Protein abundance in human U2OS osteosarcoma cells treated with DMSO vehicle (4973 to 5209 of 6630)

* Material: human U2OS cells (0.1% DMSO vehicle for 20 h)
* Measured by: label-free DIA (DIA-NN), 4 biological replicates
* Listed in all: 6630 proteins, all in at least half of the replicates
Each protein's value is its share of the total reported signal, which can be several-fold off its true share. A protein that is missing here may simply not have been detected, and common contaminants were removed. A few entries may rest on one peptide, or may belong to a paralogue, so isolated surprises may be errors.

{"gene": "TMEM35B", "accession": "Q8NCS4", "amount (ppm)": 16, "seen in": "4/4"}
{"gene": "TDP2", "accession": "O95551", "amount (ppm)": 16, "seen in": "4/4"}
{"gene": "C1orf122", "accession": "Q6ZSJ8", "amount (ppm)": 16, "seen in": "4/4"}
{"gene": "DKK3", "accession": "Q9UBP4", "amount (ppm)": 16, "seen in": "4/4"}
{"gene": "SDE2", "accession": "Q6IQ49", "amount (ppm)": 16, "seen in": "4/4"}
{"gene": "TMEM209", "accession": "Q96SK2", "amount (ppm)": 15, "seen in": "4/4"}
{"gene": "ACBD5", "accession": "Q5T8D3", "amount (ppm)": 15, "seen in": "4/4"}
{"gene": "C1orf52", "accession": "Q8N6N3", "amount (ppm)": 15, "seen in": "4/4"}
{"gene": "VARS2", "accession": "Q5ST30", "amount (ppm)": 15, "seen in": "4/4"}
{"gene": "WDR75", "accession": "Q8IWA0", "amount (ppm)": 15, "seen in": "4/4"}
{"gene": "TTC38", "accession": "Q5R3I4", "amount (ppm)": 15, "seen in": "4/4"}
{"gene": "PIP4K2B", "accession": "P78356", "amount (ppm)": 15, "seen in": "4/4"}
{"gene": "NEGR1", "accession": "Q7Z3B1", "amount (ppm)": 15, "seen in": "4/4"}
{"gene": "WDR59", "accession": "Q6PJI9", "amount (ppm)": 15, "seen in": "4/4"}
{"gene": "FBXO2", "accession": "Q9UK22", "amount (ppm)": 15, "seen in": "4/4"}
{"gene": "RNF115", "accession": "Q9Y4L5", "amount (ppm)": 15, "seen in": "4/4"}
{"gene": "LTV1", "accession": "Q96GA3", "amount (ppm)": 15, "seen in": "4/4"}
{"gene": "CARMIL1", "accession": "Q5VZK9", "amount (ppm)": 15, "seen in": "4/4"}
{"gene": "POLR3F", "accession": "Q9H1D9", "amount (ppm)": 15, "seen in": "4/4"}
{"gene": "ZSWIM8", "accession": "A7E2V4", "amount (ppm)": 15, "seen in": "4/4"}
{"gene": "CAB39L", "accession": "Q9H9S4", "amount (ppm)": 15, "seen in": "3/4"}
{"gene": "ARSB", "accession": "P15848", "amount (ppm)": 15, "seen in": "4/4"}
{"gene": "ARHGEF11", "accession": "O15085", "amount (ppm)": 15, "seen in": "4/4"}
{"gene": "MECP2", "accession": "P51608", "amount (ppm)": 15, "seen in": "4/4"}
{"gene": "SEC24A", "accession": "O95486", "amount (ppm)": 15, "seen in": "4/4"}
{"gene": "POLRMT", "accession": "O00411", "amount (ppm)": 15, "seen in": "4/4"}
{"gene": "SERINC3", "accession": "Q13530", "amount (ppm)": 15, "seen in": "4/4"}
{"gene": "RNF123", "accession": "Q5XPI4", "amount (ppm)": 15, "seen in": "4/4"}
{"gene": "CKMT1A", "accession": "P12532", "amount (ppm)": 15, "seen in": "4/4"}
{"gene": "GGA3", "accession": "Q9NZ52", "amount (ppm)": 15, "seen in": "4/4"}
{"gene": "PAWR", "accession": "Q96IZ0", "amount (ppm)": 15, "seen in": "4/4"}
{"gene": "KAT7", "accession": "O95251", "amount (ppm)": 15, "seen in": "4/4"}
{"gene": "LRRC14", "accession": "Q15048", "amount (ppm)": 15, "seen in": "4/4"}
{"gene": "PPP1R12C", "accession": "Q9BZL4", "amount (ppm)": 15, "seen in": "4/4"}
{"gene": "PREX1", "accession": "Q8TCU6", "amount (ppm)": 15, "seen in": "4/4"}
{"gene": "ELFN1", "accession": "P0C7U0", "amount (ppm)": 15, "seen in": "4/4"}
{"gene": "DNTTIP2", "accession": "Q5QJE6", "amount (ppm)": 15, "seen in": "4/4"}
{"gene": "TAF7", "accession": "Q15545", "amount (ppm)": 15, "seen in": "4/4"}
{"gene": "STAG2", "accession": "Q8N3U4", "amount (ppm)": 15, "seen in": "4/4"}
{"gene": "ACTR8", "accession": "Q9H981", "amount (ppm)": 15, "seen in": "4/4"}
{"gene": "NBEAL1", "accession": "Q6ZS30", "amount (ppm)": 15, "seen in": "4/4"}
{"gene": "EHHADH", "accession": "Q08426", "amount (ppm)": 15, "seen in": "4/4"}
{"gene": "FAM83D", "accession": "Q9H4H8", "amount (ppm)": 15, "seen in": "4/4"}
{"gene": "FTL", "accession": "P02792", "amount (ppm)": 15, "seen in": "4/4"}
{"gene": "CPNE2", "accession": "Q96FN4", "amount (ppm)": 15, "seen in": "4/4"}
{"gene": "MT-ND1", "accession": "P03886", "amount (ppm)": 15, "seen in": "4/4"}
{"gene": "SMAD5", "accession": "Q99717", "amount (ppm)": 15, "seen in": "4/4"}
{"gene": "EIF5A2", "accession": "Q9GZV4", "amount (ppm)": 15, "seen in": "4/4"}
{"gene": "EID2", "accession": "Q8N6I1", "amount (ppm)": 15, "seen in": "4/4"}
{"gene": "C1GALT1C1", "accession": "Q96EU7", "amount (ppm)": 15, "seen in": "4/4"}
{"gene": "INPP5K", "accession": "Q9BT40", "amount (ppm)": 15, "seen in": "4/4"}
{"gene": "HSPG2", "accession": "P98160", "amount (ppm)": 15, "seen in": "4/4"}
{"gene": "MLLT11", "accession": "Q13015", "amount (ppm)": 15, "seen in": "4/4"}
{"gene": "REEP4", "accession": "Q9H6H4", "amount (ppm)": 15, "seen in": "4/4"}
{"gene": "TSC22D2", "accession": "O75157", "amount (ppm)": 15, "seen in": "4/4"}
{"gene": "CDYL", "accession": "Q9Y232", "amount (ppm)": 15, "seen in": "4/4"}
{"gene": "VPS8", "accession": "Q8N3P4", "amount (ppm)": 15, "seen in": "4/4"}
{"gene": "GOLPH3L", "accession": "Q9H4A5", "amount (ppm)": 15, "seen in": "4/4"}
{"gene": "RHOBTB3", "accession": "O94955", "amount (ppm)": 15, "seen in": "4/4"}
{"gene": "PLEKHF2", "accession": "Q9H8W4", "amount (ppm)": 15, "seen in": "4/4"}
{"gene": "VHL", "accession": "P40337", "amount (ppm)": 15, "seen in": "4/4"}
{"gene": "ITPR3", "accession": "Q14573", "amount (ppm)": 15, "seen in": "4/4"}
{"gene": "INIP", "accession": "Q9NRY2", "amount (ppm)": 15, "seen in": "4/4"}
{"gene": "TFCP2", "accession": "Q12800", "amount (ppm)": 15, "seen in": "4/4"}
{"gene": "NFIB", "accession": "O00712", "amount (ppm)": 15, "seen in": "4/4"}
{"gene": "ENPP4", "accession": "Q9Y6X5", "amount (ppm)": 15, "seen in": "4/4"}
{"gene": "DSP", "accession": "P15924", "amount (ppm)": 15, "seen in": "4/4"}
{"gene": "CXXC1", "accession": "Q9P0U4", "amount (ppm)": 15, "seen in": "4/4"}
{"gene": "SRBD1", "accession": "Q8N5C6", "amount (ppm)": 15, "seen in": "4/4"}
{"gene": "ATF1", "accession": "P18846", "amount (ppm)": 15, "seen in": "4/4"}
{"gene": "OTUD7B", "accession": "Q6GQQ9", "amount (ppm)": 15, "seen in": "4/4"}
{"gene": "CAV2", "accession": "P51636", "amount (ppm)": 15, "seen in": "4/4"}
{"gene": "DGKZ", "accession": "Q13574", "amount (ppm)": 15, "seen in": "4/4"}
{"gene": "APOBEC3C", "accession": "Q9NRW3", "amount (ppm)": 15, "seen in": "4/4"}
{"gene": "KIF14", "accession": "Q15058", "amount (ppm)": 15, "seen in": "4/4"}
{"gene": "YTHDC2", "accession": "Q9H6S0", "amount (ppm)": 15, "seen in": "4/4"}
{"gene": "ITM2C", "accession": "Q9NQX7", "amount (ppm)": 15, "seen in": "4/4"}
{"gene": "TAF9B", "accession": "Q9HBM6", "amount (ppm)": 15, "seen in": "4/4"}
{"gene": "TIMMDC1", "accession": "Q9NPL8", "amount (ppm)": 15, "seen in": "4/4"}
{"gene": "SLC30A10", "accession": "Q6XR72", "amount (ppm)": 15, "seen in": "4/4"}
{"gene": "ZHX1", "accession": "Q9UKY1", "amount (ppm)": 15, "seen in": "4/4"}
{"gene": "INTS9", "accession": "Q9NV88", "amount (ppm)": 15, "seen in": "4/4"}
{"gene": "CACUL1", "accession": "Q86Y37", "amount (ppm)": 15, "seen in": "4/4"}
{"gene": "BLOC1S1", "accession": "P78537", "amount (ppm)": 15, "seen in": "4/4"}
{"gene": "DCAF8L2", "accession": "P0C7V8", "amount (ppm)": 15, "seen in": "4/4"}
{"gene": "RHBDF2", "accession": "Q6PJF5", "amount (ppm)": 15, "seen in": "4/4"}
{"gene": "PTPN2", "accession": "P17706", "amount (ppm)": 15, "seen in": "4/4"}
{"gene": "UBE2L6", "accession": "O14933", "amount (ppm)": 15, "seen in": "4/4"}
{"gene": "COG3", "accession": "Q96JB2", "amount (ppm)": 15, "seen in": "4/4"}
{"gene": "CFAP298", "accession": "P57076", "amount (ppm)": 15, "seen in": "4/4"}
{"gene": "RTL8A", "accession": "Q9BWD3", "amount (ppm)": 15, "seen in": "4/4"}
{"gene": "DNAJC21", "accession": "Q5F1R6", "amount (ppm)": 15, "seen in": "4/4"}
{"gene": "DDX41", "accession": "Q9UJV9", "amount (ppm)": 15, "seen in": "4/4"}
{"gene": "PWP2", "accession": "Q15269", "amount (ppm)": 15, "seen in": "4/4"}
{"gene": "TRPT1", "accession": "Q86TN4", "amount (ppm)": 15, "seen in": "4/4"}
{"gene": "UBAC1", "accession": "Q9BSL1", "amount (ppm)": 15, "seen in": "4/4"}
{"gene": "METTL15", "accession": "A6NJ78", "amount (ppm)": 15, "seen in": "4/4"}
{"gene": "ATP13A1", "accession": "Q9HD20", "amount (ppm)": 15, "seen in": "4/4"}
{"gene": "MPHOSPH8", "accession": "Q99549", "amount (ppm)": 15, "seen in": "4/4"}
{"gene": "C19orf25", "accession": "Q9UFG5", "amount (ppm)": 15, "seen in": "4/4"}
{"gene": "BANP", "accession": "Q8N9N5", "amount (ppm)": 15, "seen in": "4/4"}
{"gene": "PLAU", "accession": "P00749", "amount (ppm)": 15, "seen in": "3/4"}
{"gene": "SMDT1", "accession": "Q9H4I9", "amount (ppm)": 15, "seen in": "4/4"}
{"gene": "PYROXD1", "accession": "Q8WU10", "amount (ppm)": 15, "seen in": "4/4"}
{"gene": "CCNH", "accession": "P51946", "amount (ppm)": 15, "seen in": "4/4"}
{"gene": "MBOAT2", "accession": "Q6ZWT7", "amount (ppm)": 15, "seen in": "4/4"}
{"gene": "ATRN", "accession": "O75882", "amount (ppm)": 15, "seen in": "4/4"}
{"gene": "NDUFAF8", "accession": "A1L188", "amount (ppm)": 15, "seen in": "4/4"}
{"gene": "WDR89", "accession": "Q96FK6", "amount (ppm)": 15, "seen in": "4/4"}
{"gene": "POLR3A", "accession": "O14802", "amount (ppm)": 15, "seen in": "4/4"}
{"gene": "GAS2L1", "accession": "Q99501", "amount (ppm)": 15, "seen in": "4/4"}
{"gene": "RABEP1", "accession": "Q15276", "amount (ppm)": 14, "seen in": "4/4"}
{"gene": "COG2", "accession": "Q14746", "amount (ppm)": 14, "seen in": "4/4"}
{"gene": "WDR81", "accession": "Q562E7", "amount (ppm)": 14, "seen in": "4/4"}
{"gene": "AUH", "accession": "Q13825", "amount (ppm)": 14, "seen in": "4/4"}
{"gene": "TK2", "accession": "O00142", "amount (ppm)": 14, "seen in": "4/4"}
{"gene": "UBE2J1", "accession": "Q9Y385", "amount (ppm)": 14, "seen in": "4/4"}
{"gene": "TAGLN3", "accession": "Q9UI15", "amount (ppm)": 14, "seen in": "4/4"}
{"gene": "CD99L2", "accession": "Q8TCZ2", "amount (ppm)": 14, "seen in": "4/4"}
{"gene": "NEK6", "accession": "Q9HC98", "amount (ppm)": 14, "seen in": "4/4"}
{"gene": "ACYP2", "accession": "P14621", "amount (ppm)": 14, "seen in": "4/4"}
{"gene": "VAT1L", "accession": "Q9HCJ6", "amount (ppm)": 14, "seen in": "4/4"}
{"gene": "MAP3K7CL", "accession": "P57077", "amount (ppm)": 14, "seen in": "4/4"}
{"gene": "SERPINE2", "accession": "P07093", "amount (ppm)": 14, "seen in": "4/4"}
{"gene": "IGSF3", "accession": "O75054", "amount (ppm)": 14, "seen in": "4/4"}
{"gene": "NBAS", "accession": "A2RRP1", "amount (ppm)": 14, "seen in": "4/4"}
{"gene": "SSBP4", "accession": "Q9BWG4", "amount (ppm)": 14, "seen in": "4/4"}
{"gene": "UBIAD1", "accession": "Q9Y5Z9", "amount (ppm)": 14, "seen in": "4/4"}
{"gene": "CDC42EP3", "accession": "Q9UKI2", "amount (ppm)": 14, "seen in": "4/4"}
{"gene": "GTSE1", "accession": "Q9NYZ3", "amount (ppm)": 14, "seen in": "4/4"}
{"gene": "CCDC59", "accession": "Q9P031", "amount (ppm)": 14, "seen in": "4/4"}
{"gene": "ARAP3", "accession": "Q8WWN8", "amount (ppm)": 14, "seen in": "4/4"}
{"gene": "SFXN5", "accession": "Q8TD22", "amount (ppm)": 14, "seen in": "4/4"}
{"gene": "PRPF18", "accession": "Q99633", "amount (ppm)": 14, "seen in": "4/4"}
{"gene": "RPS6KB2", "accession": "Q9UBS0", "amount (ppm)": 14, "seen in": "4/4"}
{"gene": "PRAME", "accession": "P78395", "amount (ppm)": 14, "seen in": "4/4"}
{"gene": "ZC3H13", "accession": "Q5T200", "amount (ppm)": 14, "seen in": "4/4"}
{"gene": "KATNAL1", "accession": "Q9BW62", "amount (ppm)": 14, "seen in": "4/4"}
{"gene": "CLCN7", "accession": "P51798", "amount (ppm)": 14, "seen in": "4/4"}
{"gene": "L1RE1", "accession": "Q9UN81", "amount (ppm)": 14, "seen in": "4/4"}
{"gene": "RABGEF1", "accession": "Q9UJ41", "amount (ppm)": 14, "seen in": "4/4"}
{"gene": "QSER1", "accession": "Q2KHR3", "amount (ppm)": 14, "seen in": "4/4"}
{"gene": "HPS1", "accession": "Q92902", "amount (ppm)": 14, "seen in": "4/4"}
{"gene": "SETD7", "accession": "Q8WTS6", "amount (ppm)": 14, "seen in": "4/4"}
{"gene": "PIAS4", "accession": "Q8N2W9", "amount (ppm)": 14, "seen in": "4/4"}
{"gene": "ENG", "accession": "P17813", "amount (ppm)": 14, "seen in": "4/4"}
{"gene": "CSN1S2", "accession": "CSN1S2", "amount (ppm)": 14, "seen in": "4/4"}
{"gene": "BUD13", "accession": "Q9BRD0", "amount (ppm)": 14, "seen in": "4/4"}
{"gene": "GPAT3", "accession": "Q53EU6", "amount (ppm)": 14, "seen in": "4/4"}
{"gene": "HUS1", "accession": "O60921", "amount (ppm)": 14, "seen in": "4/4"}
{"gene": "MMADHC", "accession": "Q9H3L0", "amount (ppm)": 14, "seen in": "4/4"}
{"gene": "TRUB2", "accession": "O95900", "amount (ppm)": 14, "seen in": "4/4"}
{"gene": "BAD", "accession": "Q92934", "amount (ppm)": 14, "seen in": "4/4"}
{"gene": "RARS2", "accession": "Q5T160", "amount (ppm)": 14, "seen in": "4/4"}
{"gene": "PCBP3", "accession": "P57721", "amount (ppm)": 14, "seen in": "4/4"}
{"gene": "BCAP29", "accession": "Q9UHQ4", "amount (ppm)": 14, "seen in": "4/4"}
{"gene": "KCT2", "accession": "Q8NC54", "amount (ppm)": 14, "seen in": "4/4"}
{"gene": "LEPROTL1", "accession": "O95214", "amount (ppm)": 14, "seen in": "4/4"}
{"gene": "TRAPPC12", "accession": "Q8WVT3", "amount (ppm)": 14, "seen in": "4/4"}
{"gene": "CCND3", "accession": "P30281", "amount (ppm)": 14, "seen in": "4/4"}
{"gene": "SCARA3", "accession": "Q6AZY7", "amount (ppm)": 14, "seen in": "4/4"}
{"gene": "PGM5", "accession": "Q15124", "amount (ppm)": 14, "seen in": "4/4"}
{"gene": "C6orf89", "accession": "Q6UWU4", "amount (ppm)": 14, "seen in": "4/4"}
{"gene": "RB1CC1", "accession": "Q8TDY2", "amount (ppm)": 14, "seen in": "4/4"}
{"gene": "ATP6V0A2", "accession": "Q9Y487", "amount (ppm)": 14, "seen in": "4/4"}
{"gene": "GDAP2", "accession": "Q9NXN4", "amount (ppm)": 14, "seen in": "4/4"}
{"gene": "PEAK1", "accession": "Q9H792", "amount (ppm)": 14, "seen in": "4/4"}
{"gene": "LPGAT1", "accession": "Q92604", "amount (ppm)": 14, "seen in": "4/4"}
{"gene": "MRPL33", "accession": "O75394", "amount (ppm)": 14, "seen in": "4/4"}
{"gene": "MT-ND6", "accession": "P03923", "amount (ppm)": 14, "seen in": "4/4"}
{"gene": "ATG2A", "accession": "Q2TAZ0", "amount (ppm)": 14, "seen in": "4/4"}
{"gene": "HOMER3", "accession": "Q9NSC5", "amount (ppm)": 14, "seen in": "4/4"}
{"gene": "AVEN", "accession": "Q9NQS1", "amount (ppm)": 14, "seen in": "4/4"}
{"gene": "SQOR", "accession": "Q9Y6N5", "amount (ppm)": 14, "seen in": "4/4"}
{"gene": "PDE6D", "accession": "O43924", "amount (ppm)": 14, "seen in": "4/4"}
{"gene": "WRAP53", "accession": "Q9BUR4", "amount (ppm)": 14, "seen in": "4/4"}
{"gene": "MED23", "accession": "Q9ULK4", "amount (ppm)": 14, "seen in": "4/4"}
{"gene": "MTO1", "accession": "Q9Y2Z2", "amount (ppm)": 14, "seen in": "3/4"}
{"gene": "RAB43", "accession": "Q86YS6", "amount (ppm)": 14, "seen in": "4/4"}
{"gene": "GPRC5A", "accession": "Q8NFJ5", "amount (ppm)": 14, "seen in": "4/4"}
{"gene": "STARD4", "accession": "Q96DR4", "amount (ppm)": 14, "seen in": "4/4"}
{"gene": "ZGPAT", "accession": "Q8N5A5", "amount (ppm)": 14, "seen in": "4/4"}
{"gene": "ZC3HC1", "accession": "Q86WB0", "amount (ppm)": 14, "seen in": "4/4"}
{"gene": "PDPK1", "accession": "O15530", "amount (ppm)": 14, "seen in": "4/4"}
{"gene": "DUS2", "accession": "Q9NX74", "amount (ppm)": 14, "seen in": "4/4"}
{"gene": "PNKD", "accession": "Q8N490", "amount (ppm)": 14, "seen in": "4/4"}
{"gene": "RECQL4", "accession": "O94761", "amount (ppm)": 14, "seen in": "4/4"}
{"gene": "LTBP2", "accession": "Q14767", "amount (ppm)": 14, "seen in": "4/4"}
{"gene": "GGT7", "accession": "Q9UJ14", "amount (ppm)": 14, "seen in": "4/4"}
{"gene": "ABL1", "accession": "P00519", "amount (ppm)": 14, "seen in": "4/4"}
{"gene": "DEGS1", "accession": "O15121", "amount (ppm)": 14, "seen in": "4/4"}
{"gene": "TLK1", "accession": "Q9UKI8", "amount (ppm)": 14, "seen in": "4/4"}
{"gene": "NSMCE1", "accession": "Q8WV22", "amount (ppm)": 14, "seen in": "4/4"}
{"gene": "ADNP2", "accession": "Q6IQ32", "amount (ppm)": 14, "seen in": "4/4"}
{"gene": "GHDC", "accession": "Q8N2G8", "amount (ppm)": 14, "seen in": "4/4"}
{"gene": "MARK3", "accession": "P27448", "amount (ppm)": 14, "seen in": "4/4"}
{"gene": "RNGTT", "accession": "O60942", "amount (ppm)": 14, "seen in": "4/4"}
{"gene": "MKLN1", "accession": "Q9UL63", "amount (ppm)": 14, "seen in": "4/4"}
{"gene": "TSPAN13", "accession": "O95857", "amount (ppm)": 14, "seen in": "4/4"}
{"gene": "ACBD6", "accession": "Q9BR61", "amount (ppm)": 13, "seen in": "4/4"}
{"gene": "RSPRY1", "accession": "Q96DX4", "amount (ppm)": 13, "seen in": "4/4"}
{"gene": "WASF3", "accession": "Q9UPY6", "amount (ppm)": 13, "seen in": "4/4"}
{"gene": "BAG1", "accession": "Q99933", "amount (ppm)": 13, "seen in": "4/4"}
{"gene": "SKP2", "accession": "Q13309", "amount (ppm)": 13, "seen in": "4/4"}
{"gene": "ITGB1BP1", "accession": "O14713", "amount (ppm)": 13, "seen in": "4/4"}
{"gene": "NFYA", "accession": "P23511", "amount (ppm)": 13, "seen in": "4/4"}
{"gene": "PARVB", "accession": "Q9HBI1", "amount (ppm)": 13, "seen in": "4/4"}
{"gene": "ZNF768", "accession": "Q9H5H4", "amount (ppm)": 13, "seen in": "4/4"}
{"gene": "NOL8", "accession": "Q76FK4", "amount (ppm)": 13, "seen in": "4/4"}
{"gene": "ZNF593", "accession": "O00488", "amount (ppm)": 13, "seen in": "4/4"}
{"gene": "MT-CYB", "accession": "P00156", "amount (ppm)": 13, "seen in": "4/4"}
{"gene": "ZBTB8OS", "accession": "Q8IWT0", "amount (ppm)": 13, "seen in": "4/4"}
{"gene": "RRS1", "accession": "Q15050", "amount (ppm)": 13, "seen in": "4/4"}
{"gene": "IFT22", "accession": "Q9H7X7", "amount (ppm)": 13, "seen in": "4/4"}
{"gene": "TMCO4", "accession": "Q5TGY1", "amount (ppm)": 13, "seen in": "4/4"}
{"gene": "ZFAND2B", "accession": "Q8WV99", "amount (ppm)": 13, "seen in": "4/4"}
{"gene": "TGFB2", "accession": "P61812", "amount (ppm)": 13, "seen in": "4/4"}
{"gene": "NXT1", "accession": "Q9UKK6", "amount (ppm)": 13, "seen in": "4/4"}
{"gene": "TTF1", "accession": "Q15361", "amount (ppm)": 13, "seen in": "4/4"}
{"gene": "VPS52", "accession": "Q8N1B4", "amount (ppm)": 13, "seen in": "4/4"}
{"gene": "SPRYD7", "accession": "Q5W111", "amount (ppm)": 13, "seen in": "4/4"}
{"gene": "ZDHHC18", "accession": "Q9NUE0", "amount (ppm)": 13, "seen in": "4/4"}
{"gene": "RICTOR", "accession": "Q6R327", "amount (ppm)": 13, "seen in": "4/4"}
{"gene": "TDRD7", "accession": "Q8NHU6", "amount (ppm)": 13, "seen in": "4/4"}
{"gene": "TOR3A", "accession": "Q9H497", "amount (ppm)": 13, "seen in": "4/4"}
{"gene": "ZNF532", "accession": "Q9HCE3", "amount (ppm)": 13, "seen in": "4/4"}
{"gene": "ZNF318", "accession": "Q5VUA4", "amount (ppm)": 13, "seen in": "4/4"}
{"gene": "CAMKMT", "accession": "Q7Z624", "amount (ppm)": 13, "seen in": "4/4"}
{"gene": "GMEB1", "accession": "Q9Y692", "amount (ppm)": 13, "seen in": "4/4"}
{"gene": "ODF2", "accession": "Q5BJF6", "amount (ppm)": 13, "seen in": "4/4"}
{"gene": "ZNF687", "accession": "Q8N1G0", "amount (ppm)": 13, "seen in": "4/4"}
{"gene": "AGPAT5", "accession": "Q9NUQ2", "amount (ppm)": 13, "seen in": "4/4"}
{"gene": "TIMM10B", "accession": "Q9Y5J6", "amount (ppm)": 13, "seen in": "4/4"}
{"gene": "DUS3L", "accession": "Q96G46", "amount (ppm)": 13, "seen in": "4/4"}
{"gene": "THAP12", "accession": "O43422", "amount (ppm)": 13, "seen in": "4/4"}
{"gene": "TOP3B", "accession": "O95985", "amount (ppm)": 13, "seen in": "4/4"}
{"gene": "TMUB2", "accession": "Q71RG4", "amount (ppm)": 13, "seen in": "4/4"}